Title: Methyl glucoside

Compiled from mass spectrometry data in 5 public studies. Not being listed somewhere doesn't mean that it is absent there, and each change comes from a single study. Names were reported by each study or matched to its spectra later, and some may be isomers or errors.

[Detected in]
- blood serum (Homo sapiens); 2 studies
- blood serum (Mus musculus); 1 study
- blood plasma (Mus musculus); 1 study
- extensor digitorum longus muscle (Mus musculus); 1 study
- soleus muscle (Mus musculus); 1 study

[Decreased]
- high-fat diet for 10 weeks vs chow diet, both in adult mice — blood plasma of male C57BL/6 mice — 49x (n=10)